NCU01388 Alpha-1,2-mannosyltransferase in Neurospora crassa

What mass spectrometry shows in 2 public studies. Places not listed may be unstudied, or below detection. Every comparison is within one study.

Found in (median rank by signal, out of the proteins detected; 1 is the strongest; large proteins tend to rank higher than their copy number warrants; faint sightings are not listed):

* mycelium	rank 970 of 3600 (1 study)
* conidia	rank 1400 of 3600 (1 study)
* cultured cells	rank 1700 of 3600 (1 study)